## Rattus norvegicus Mael (Protein maelstrom homolog)

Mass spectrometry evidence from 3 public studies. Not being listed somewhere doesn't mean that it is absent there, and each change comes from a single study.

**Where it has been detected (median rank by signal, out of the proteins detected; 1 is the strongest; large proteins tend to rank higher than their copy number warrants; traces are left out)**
- spermatids	no. 880 of 4200 (1 study)
- spermatocytes	no. 1200 of 4300 (1 study)
- testis	no. 1400 of 4400 (2 studies, 1200 to 1600)
- lung	no. 2900 of 5100 (1 study)
- Sertoli cells	no. 2700 of 4400 (1 study)
- kidney	no. 3300 of 5100 (1 study)

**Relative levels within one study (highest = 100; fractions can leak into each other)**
- testis 100, lung 40, kidney 28

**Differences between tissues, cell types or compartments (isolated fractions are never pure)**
- testis vs kidney [Rattus norvegicus]: 3.8x higher (n=4)